Tadalafil analogue compound 35 versus vehicle in P. falciparum-infected red blood cells

Trophozoite-stage Plasmodium falciparum 3D7 in human red blood cells were purified by magnetic sorting and treated for 2.5 hours with tadalafil analogue compound 35 at ten times its IC50, or with DMSO. The parasite feeds by degrading host hemoglobin in its acidic food vacuole. Antiplasmodial tadalafil analogues act by an undefined mechanism.

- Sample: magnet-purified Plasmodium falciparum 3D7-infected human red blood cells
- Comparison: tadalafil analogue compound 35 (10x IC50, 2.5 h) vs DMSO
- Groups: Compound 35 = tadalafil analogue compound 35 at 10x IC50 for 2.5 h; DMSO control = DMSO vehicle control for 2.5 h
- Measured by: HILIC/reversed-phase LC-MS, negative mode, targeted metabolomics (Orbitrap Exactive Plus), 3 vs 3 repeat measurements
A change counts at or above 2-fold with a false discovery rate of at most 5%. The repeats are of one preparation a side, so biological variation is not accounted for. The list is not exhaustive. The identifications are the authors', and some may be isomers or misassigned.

Of 137 compounds compared, none was higher and 10 lower in “Compound 35” than in “DMSO control”.

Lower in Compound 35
- Pro-Val-Asn-Phe — 24×, 3/3 agree
- Pro-Asp — 14×, 3/3 agree
- Pro-Glu-Glu-Lys — 12×, 3/3 agree
- Acetyllysine — 8.8×, 3/3 agree
- Pro-Glu — 6.2×, 3/3 agree
- N-Acetylornithine — 6×, 3/3 agree
- Pro-Glu-Glu — 5.9×, 3/3 agree
- Pipecolic acid — 5×, 3/3 agree
- Lysine — 3.4×, 3/3 agree
- PRPP — 3.3×, 3/3 agree

Every change is a decrease. The list is dominated by peptides from human hemoglobin alpha and beta chains (Pro-Val-Asn-Phe, Pro-Asp, Pro-Glu-Glu-Lys), with lysine, acetyllysine, pipecolic acid and N-acetylornithine also lower. PRPP, the precursor for nucleotide synthesis, falls as well. The replicates are technical, not independent cultures.